# RPS16, Small ribosomal subunit protein uS9 in Homo sapiens (entries 1 to 269 of 1346)

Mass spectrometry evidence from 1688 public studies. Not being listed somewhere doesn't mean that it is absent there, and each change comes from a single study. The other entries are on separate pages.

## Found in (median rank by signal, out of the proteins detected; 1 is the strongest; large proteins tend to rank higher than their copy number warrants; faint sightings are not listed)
- HEK293 Flp-In cells [#23 of 8400 (1 study)]
- Flp-In 293 cells [#23 of 7700 (1 study)]
- HMy2.C1R cells [#33 of 7700 (1 study)]
- HEK293A cells [#28 of 4400 (1 study)]
- glioma stem cells [#36 of 7000 (3 studies, 21 to 180)]
- colon cancer cells [#37 of 6100 (1 study)]
- A375R cells [#38 of 5600 (1 study)]
- ChiPS4 cells [#38 of 3900 (1 study)]
- pluripotent stem cells [#47 of 5600 (1 study)]
- ES-2 cells [#45 of 4800 (1 study)]
- lymphoma cell lines [#62 of 9100 (1 study)]
- limbal epithelial stem cells [#45 of 4100 (1 study)]
- 293T cells (Homo sapiens with Severe acute respiratory syndrome coronavirus 2) [#62 of 7600 (1 study)]
- rectal cancer [#46 of 4000 (1 study)]
- iPSC-derived midbrain progenitor cells [#62 of 6700 (1 study)]
- EGI-1 cells [#59 of 5800 (1 study)]
- NIH:OVCAR-3 cells [#56 of 4900 (1 study)]
- iPSC-derived endothelial cells [#69 of 6700 (1 study)]
- HT-29 cells [#74 of 7100 (6 studies, 24 to 450)]
- lung microvascular endothelial cells [#60 of 4600 (1 study)]
- IMR-90 cells [#79 of 7500 (1 study)]
- SEM cells [#83 of 8100 (1 study)]
- iPSC-derived dopaminergic neurons [#87 of 8800 (1 study)]
- IGROV1 cells [#69 of 5200 (1 study)]
- hESC-derived organoids [#82 of 7200 (1 study)]
- HD-MB03 cells [#64 of 4300 (2 studies, 45 to 83)]
- T-REx-293 cells [#82 of 7100 (2 studies, 12 to 150)]
- hematopoietic stem cells [#59 of 3500 (1 study)]
- JHOC-5 cells [#86 of 6900 (2 studies, 62 to 110)]
- OVSAHO cells [#77 of 5000 (1 study)]
- AGS cells [#80 of 5300 (3 studies, 61 to 100)]
- CaOV3 cells [#79 of 5000 (1 study)]
- VL-17A cells [#88 of 6100 (1 study)]
- MEG-01 cells [#96 of 7300 (2 studies, 82 to 110)]
- MV4-11 cells [#91 of 6300 (6 studies, 32 to 320)]
- Ramos cells [#77 of 4500 (5 studies, 56 to 120)]
- iPSC-derived cardiomyocyte differentiation culture [#77 of 4400 (1 study)]
- MD55A3 cells [#100 of 7700 (1 study)]
- LN-18 cells [#56 of 2300 (1 study)]
- KCNR cells [#110 of 8700 (1 study)]
- MFM223 and MDA-MB-231 cells [#100 of 6900 (1 study)]
- HAP1 cells [#100 of 7000 (12 studies, middle half 78 to 340)]
- microglia [#100 of 7200 (1 study)]
- AC16 cells [#99 of 6500 (2 studies, 73 to 120)]
- DAOY cells [#99 of 5900 (2 studies, 71 to 130)]
- A2780 cells [#100 of 6100 (4 studies, 48 to 310)]
- trophectoderm-like cells [#120 of 8600 (1 study)]
- ventricular zone [#66 of 2600 (1 study)]
- H1299 cells [#110 of 7300 (3 studies, 94 to 370)]
- LNCaP AI cells [#110 of 6700 (1 study)]
- NCI-H23 cells [#98 of 5400 (2 studies, 64 to 130)]
- MDA-MB-415 cells [#85 of 4000 (1 study)]
- kidney endothelial cells [#120 of 8500 (1 study)]
- Flp-In T-REx 293 cells [#120 of 8300 (1 study)]
- LPS141 cells [#110 of 6600 (1 study)]
- brain endothelial cells [#130 of 8500 (1 study)]
- tumor pericytes [#100 of 5600 (1 study)]
- SU.86.86 cells [#120 of 7900 (1 study)]
- cortical plate [#71 of 2600 (1 study)]
- OCI cells [#75 of 2900 (1 study)]
- SW1463 cells [#130 of 8600 (1 study)]
- Mast97 cells [#130 of 8700 (1 study)]
- blood outgrowth endothelial cells [#130 of 8300 (1 study)]
- 143B cells [#96 of 4500 (1 study)]
- skin organoid epidermis [#120 of 7100 (1 study)]
- MelJuSo cells [#100 of 5000 (2 studies, 53 to 150)]
- OPM-2 cells [#130 of 8100 (1 study)]
- B-ALL cells [#63 of 1800 (1 study)]
- liver sinusoidal endothelial cells [#120 of 6800 (1 study)]
- SCC-25 cells [#85 of 3300 (1 study)]
- NCI-H2030 cells [#110 of 5600 (2 studies, 99 to 130)]
- KURAMOCHI cells [#110 of 5100 (1 study)]
- DU145 cells [#120 of 6200 (2 studies, 46 to 190)]
- cardiac endothelial cells [#140 of 8400 (1 study)]
- THP-1 cells (Homo sapiens with Semliki Forest virus) [#110 of 4900 (1 study)]
- OECM-1 cells [#130 of 6700 (1 study)]
- imBMEP-A cells [#93 of 3500 (1 study)]
- KM12SM cells [#130 of 6700 (1 study)]
- liver endothelial cells [#150 of 8400 (1 study)]
- lung adenocarcinoma cells [#120 of 5600 (3 studies, 83 to 170)]
- MAST109 cells [#150 of 8700 (1 study)]
- BLM cells [#140 of 7700 (1 study)]
- LP-1 cells [#150 of 8100 (1 study)]
- SK-MEL-147 cells [#150 of 8000 (1 study)]
- teratoma [#96 of 3400 (1 study)]
- THP-1 macrophages (Homo sapiens with Vaccinia virus) [#140 of 7200 (1 study)]
- lung endothelial cells [#150 of 8500 (1 study)]
- KM12C cells [#140 of 6800 (1 study)]
- A549 cells (Homo sapiens with Influenza A virus) [#140 of 7100 (4 studies, 39 to 160)]
- induced pluripotent stem cells [#140 of 7000 (20 studies, middle half 62 to 300)]
- SK-HEP-1 cells [#100 of 3600 (1 study)]
- SUM159PT cells [#130 of 5600 (6 studies, 45 to 300)]
- A375 cells [#130 of 5600 (16 studies, middle half 79 to 270)]
- NCI-H660 cells [#170 of 9500 (1 study)]
- HFF-1 cells [#120 of 4700 (4 studies, 53 to 430)]
- iPSC-derived podocytes [#100 of 3400 (1 study)]
- NCI-H292 cells [#80 of 2000 (1 study)]
- organotypic epidermis [#150 of 6700 (1 study)]
- SKOV3-IP1 cells [#140 of 6300 (1 study)]
- midbrain organoids [#140 of 6300 (1 study)]
- 293T cells [#130 of 5400 (2 studies, 82 to 190)]
- HSC-6 cells [#110 of 3200 (1 study)]
- OCI-AML3 cells [#120 of 4300 (3 studies, 95 to 350)]
- HFF-1 cells (Homo sapiens with Human betaherpesvirus 5) [#130 of 5100 (1 study)]
- RD cells [#170 of 7700 (2 studies, 80 to 250)]
- TT cells [#170 of 8100 (1 study)]
- SK-N-BE(2)-C cells [#130 of 4700 (1 study)]
- SK-N-BE(2) cells [#160 of 6600 (2 studies, 110 to 200)]
- aortic smooth muscle cells [#140 of 5300 (1 study)]
- H441 cells [#170 of 7600 (3 studies, 64 to 260)]
- BEAS-2B cells [#140 of 5100 (2 studies, 98 to 180)]
- pancreas [#120 of 3600 (6 studies, 17 to 160)]
- CHME3 cells [#120 of 3800 (1 study)]
- CHP-212 cells [#85 of 1900 (1 study)]
- embryonic stem cells [#160 of 7100 (6 studies, 29 to 390)]
- brain microvascular endothelial cells [#140 of 4900 (5 studies, 120 to 340)]
- Merkel cell carcinoma xenograft tumor (Homo sapiens with Mus musculus) [#200 of 11000 (1 study)]
- gastric cancer cell lines [#170 of 7500 (1 study)]
- aortic endothelial cells [#160 of 6100 (2 studies, 120 to 190)]
- olfactory neuroepithelial cells [#110 of 2900 (1 study)]
- SiHa cells (Homo sapiens with Human papillomavirus type 16) [#120 of 3900 (1 study)]
- pancreatic cancer cells [#160 of 6300 (3 studies, 140 to 470)]
- iPSC-derived cardiac cells [#170 of 6800 (1 study)]
- HepG2 cells [#150 of 5700 (22 studies, middle half 86 to 400)]
- JeKo-1 cells [#150 of 5500 (1 study)]
- oral squamous cell carcinoma [#140 of 4600 (1 study)]
- SaOS-2 cells [#170 of 7000 (1 study)]
- EA.hy926 cells [#180 of 7900 (2 studies, 150 to 210)]
- dermal fibroblasts [#150 of 5300 (10 studies, middle half 82 to 310)]
- SH-SY5Y cells [#170 of 7100 (16 studies, middle half 140 to 260)]
- melanoma [#180 of 7300 (3 studies, 110 to 350)]
- cultured cancer cells [#190 of 8300 (1 study)]
- neural stem cells [#190 of 8400 (2 studies, 110 to 280)]
- Huh7 xenograft tumor (Homo sapiens with Mus musculus) [#140 of 4400 (1 study)]
- WM239A cells [#180 of 7200 (1 study)]
- adipose-derived stem cells [#120 of 3100 (1 study)]
- K562 cells [#160 of 5900 (24 studies, middle half 71 to 450)]
- A549 cells (Homo sapiens with Influenza B virus) [#160 of 5300 (1 study)]
- HT-1080 cells [#150 of 5000 (5 studies, 120 to 350)]
- fibroblasts [#160 of 5700 (6 studies, 65 to 650)]
- CD4+ T cells [#160 of 5200 (4 studies, 72 to 250)]
- A431 cells [#170 of 6200 (4 studies, 75 to 190)]
- H1792 cells [#120 of 2900 (1 study)]
- OVCAR-3 cells [#190 of 7300 (3 studies, 54 to 280)]
- QBI-293 cells [#180 of 7000 (1 study)]
- Calu-3 cells [#190 of 7400 (2 studies, 79 to 300)]
- Calu-3 cells (Homo sapiens with Severe acute respiratory syndrome coronavirus 2) [#190 of 7400 (4 studies, 77 to 580)]
- SW620 cells [#160 of 5000 (6 studies, 53 to 410)]
- AMO-1 cells [#140 of 3900 (2 studies, 130 to 150)]
- OVCAR-8 cells [#180 of 6000 (3 studies, 140 to 990)]
- T47D cells [#150 of 4300 (8 studies, middle half 110 to 180)]
- JSQ-3 cells [#130 of 3300 (1 study)]
- iPSC-derived midbrain dopaminergic neurons [#190 of 6800 (2 studies, 110 to 260)]
- stratum corneum [#140 of 3500 (1 study)]
- diffuse intrinsic pontine glioma cells [#120 of 2600 (1 study)]
- OV81.2 cells [#200 of 7200 (1 study)]
- ovarian tumor [#200 of 7300 (3 studies, 130 to 350)]
- NCH82 cells [#120 of 2600 (1 study)]
- SK-N-BE(2) cells (Homo sapiens with Human alphaherpesvirus 3) [#170 of 5600 (1 study)]
- PSN1 cells [#220 of 8900 (1 study)]
- hTERT RPE-1 cells [#200 of 7100 (3 studies, 77 to 600)]
- neuroepithelial stem cells [#130 of 3200 (1 study)]
- bone marrow plasma cells [#170 of 4900 (2 studies, 48 to 280)]
- TIG-3 cells [#190 of 6700 (1 study)]
- dentate gyrus [#160 of 4900 (1 study)]
- Huh7 cells (Homo sapiens with SARS coronavirus) [#190 of 6500 (1 study)]
- A549 cells [#190 of 6200 (31 studies, middle half 130 to 380)]
- BT-549 cells [#180 of 5900 (4 studies, 180 to 560)]
- melanoma tumor [#120 of 2700 (1 study)]
- SCC61 cells [#140 of 3300 (1 study)]
- cardiac microtissue [#140 of 3300 (1 study)]
- KYSE-270 cells [#220 of 8300 (1 study)]
- SK-MEL-28 cells [#200 of 7000 (2 studies, 97 to 310)]
- PNT1A cells [#180 of 5300 (1 study)]
- HCC1937 cells [#160 of 4100 (1 study)]
- LS180 cells [#260 of 11000 (1 study)]
- induced neurons [#190 of 5900 (5 studies, 88 to 3300)]
- HMC3 cells [#220 of 8100 (2 studies, 120 to 330)]
- H4 neuroglioma cells [#150 of 3500 (1 study)]
- OE19 cells [#140 of 3200 (1 study)]
- cardiac fibroblasts [#140 of 3200 (2 studies, 75 to 210)]
- HEK293 cells [#180 of 5400 (53 studies, middle half 120 to 270)]
- PANC-1 cells [#180 of 5300 (9 studies, middle half 120 to 250)]
- mobilized peripheral blood CD34+ cells [#230 of 8300 (1 study)]
- Huh7 cells [#200 of 6500 (14 studies, middle half 140 to 280)]
- brain organoids (Homo sapiens with Oropouche virus) [#180 of 5200 (1 study)]
- iPSC-derived astrocytes [#210 of 6800 (4 studies, 120 to 1400)]
- LS174T cells [#180 of 4700 (2 studies, 150 to 200)]
- H4 cells [#180 of 5100 (1 study)]
- skin tumor [#150 of 3500 (2 studies, 100 to 200)]
- anterior lens capsule [#190 of 5500 (1 study)]
- CD4+ CAR-T cells [#190 of 5100 (1 study)]
- U1 cells (Homo sapiens with Human immunodeficiency virus 1) [#210 of 6400 (1 study)]
- MOLT-16 cells [#150 of 3400 (1 study)]
- VCaP cells [#210 of 6300 (2 studies, 190 to 230)]
- HEK293T cells [#180 of 4900 (49 studies, middle half 100 to 270)]
- HPNE cells [#140 of 2600 (2 studies, 100 to 170)]
- hepatic stellate cells [#210 of 6400 (1 study)]
- bone marrow mesenchymal progenitor cells [#160 of 3500 (1 study)]
- CHLA-266 cells [#140 of 2700 (1 study)]
- SK-MEL-2 cells [#220 of 6600 (1 study)]
- giant cell tumor of bone cells [#220 of 7000 (1 study)]
- U-87 MG cells [#190 of 5200 (4 studies, 72 to 380)]
- MNT-1 cells [#200 of 5800 (2 studies, 140 to 270)]
- MIA PaCa-2 cells [#200 of 5100 (13 studies, middle half 120 to 300)]
- BJ-5ta cells [#220 of 6400 (1 study)]
- leukemic stem/progenitor cells [#240 of 7800 (1 study)]
- HUVEC [#210 of 6000 (7 studies, 64 to 380)]
- COR-L24 cells [#250 of 8500 (1 study)]
- MUTZ-3 cells [#180 of 4200 (1 study)]
- MM.1S cells [#210 of 5600 (8 studies, middle half 170 to 330)]
- articular cartilage [#170 of 3800 (2 studies, 150 to 190)]
- N/TERT keratinocytes [#190 of 4700 (1 study)]
- Ishikawa cells [#200 of 5400 (2 studies, 200 to 210)]
- MOLM-13 cells [#190 of 4800 (4 studies, 19 to 660)]
- NT2-D1 cells [#190 of 4800 (1 study)]
- 1321N1 cells [#290 of 11000 (1 study)]
- Jurkat cells [#200 of 5000 (20 studies, middle half 140 to 360)]
- KM12 cells [#210 of 5500 (2 studies, 27 to 390)]
- THP-1 cells [#190 of 4400 (20 studies, middle half 110 to 300)]
- CD34+ hematopoietic stem/progenitor cells [#240 of 7000 (1 study)]
- HBEC3-KT cells [#190 of 4600 (1 study)]
- Burkitt lymphoma tumor [#200 of 4900 (1 study)]
- MCF7 cells [#180 of 4200 (37 studies, middle half 110 to 380)]
- SW480 cells [#230 of 6500 (9 studies, middle half 110 to 370)]
- colorectal adenoma [#210 of 5200 (2 studies, 190 to 230)]
- SD-1 cells [#220 of 5700 (1 study)]
- RCC4 cells [#230 of 6300 (1 study)]
- fibroblasts (Homo sapiens with Human betaherpesvirus 5) [#240 of 6900 (1 study)]
- MDA-MB-231-LM2 cells [#220 of 5600 (1 study)]
- HUVEC-CS cells [#220 of 5900 (1 study)]
- HMEC-1 cells [#170 of 3300 (1 study)]
- colon goblet cells [#240 of 6800 (1 study)]
- articular chondrocytes [#190 of 4000 (2 studies, 58 to 310)]
- MCF10A cells [#170 of 3400 (11 studies, middle half 130 to 240)]
- astrocytes [#190 of 4000 (3 studies, 150 to 300)]
- OV231 cells [#250 of 7200 (1 study)]
- intermediate monocytes [#190 of 4100 (1 study)]
- DLD-1 cells [#180 of 3800 (9 studies, middle half 170 to 250)]
- BE(2)-C cells [#220 of 5400 (2 studies, 130 to 310)]
- intrahepatic cholangiocarcinoma cell lines [#150 of 2700 (1 study)]
- MO3.13 cells [#130 of 2000 (3 studies, 120 to 940)]
- hepatic progenitor cells [#180 of 3400 (1 study)]
- exocrine pancreas parenchyma [#150 of 2500 (1 study)]
- differentiated neural progenitor cells [#230 of 5900 (1 study)]
- bone marrow mesenchymal stem cells [#190 of 4000 (3 studies, 93 to 240)]
- neural progenitor cells [#210 of 4700 (4 studies, 70 to 610)]
- PC-3 and PC-3M cells [#160 of 2600 (1 study)]
- osteosarcoma cells [#260 of 7100 (1 study)]
- prostate cancer organoids [#260 of 7100 (1 study)]
- HFFF2 cells (Homo sapiens with Human betaherpesvirus 5) [#250 of 6800 (1 study)]
- A549-ACE2 cells (Homo sapiens with Severe acute respiratory syndrome-related coronavirus) [#230 of 5700 (1 study)]
- OCI-AML2 cells [#220 of 5200 (2 studies, 64 to 380)]
- liver metastasis [#260 of 7000 (1 study)]
- induced hepatocytes [#240 of 5900 (1 study)]
- pancreatic islets [#210 of 4700 (3 studies, 130 to 380)]
- 2102Ep cells [#180 of 3200 (1 study)]
- gingival fibroblasts (Homo sapiens with Human alphaherpesvirus 1) [#220 of 5200 (1 study)]
- THP-1 macrophages [#200 of 4000 (10 studies, middle half 140 to 390)]
- medial ganglionic eminence [#86 of 760 (1 study)]
- ERα-CALUX cells [#210 of 4700 (1 study)]
- brainstem organoids [#170 of 3000 (1 study)]
- medulloblastoma tumor [#280 of 8300 (1 study)]
- low-grade serous ovarian carcinoma cell lines [#230 of 5500 (1 study)]
- epidermis of skin equivalent [#190 of 3700 (1 study)]
- iPSC-derived neurons [#260 of 6800 (6 studies, 32 to 1400)]
- gastric tumor tissue immune cells [#130 of 1600 (1 study)]
- CD4+CCR6+ T cells [#220 of 5000 (1 study)]
- luminal progenitor cells [#240 of 5800 (1 study)]